## Skin fibroblasts from adult polyglucosan body disease patients versus healthy donors after 48 h starvation

Cultured skin fibroblasts from people with adult polyglucosan body disease (APBD) were compared with fibroblasts from healthy donors after 48 hours of starvation, without drug treatment. APBD is an adult-onset neurological glycogen storage disorder caused by deficiency of the glycogen branching enzyme (GBE1). The deficiency leads to accumulation of poorly branched glycogen called polyglucosan.

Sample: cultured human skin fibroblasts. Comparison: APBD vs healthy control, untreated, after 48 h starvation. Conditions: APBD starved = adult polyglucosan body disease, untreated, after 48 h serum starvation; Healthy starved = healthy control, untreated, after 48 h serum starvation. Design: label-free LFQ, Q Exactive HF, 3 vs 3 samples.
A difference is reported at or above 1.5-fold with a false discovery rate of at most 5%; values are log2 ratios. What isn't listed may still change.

Of 2779 proteins tested, none was higher and 7 lower in “APBD starved” than in “Healthy starved”.

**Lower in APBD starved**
- GBE1, 1,4-alpha-glucan-branching enzyme; -2.5
- VCAN, Versican core protein; -1.7
- NT5E, 5'-nucleotidase; -1.3
- ITGA11, Integrin alpha-11; -1.3
- ITGA1, Integrin alpha-1; -1.3
- S100A10, Protein S100-A10; -1.0
- RALB, Ras-related protein Ral-B; -0.9

The largest difference is the loss of GBE1 itself, as expected for the causative enzyme deficiency. The remaining lower proteins include extracellular matrix and adhesion components such as versican and the collagen-binding integrins alpha-1 and alpha-11. Because patients and controls are different individuals, donor-to-donor variation in fibroblast lines may contribute to these differences.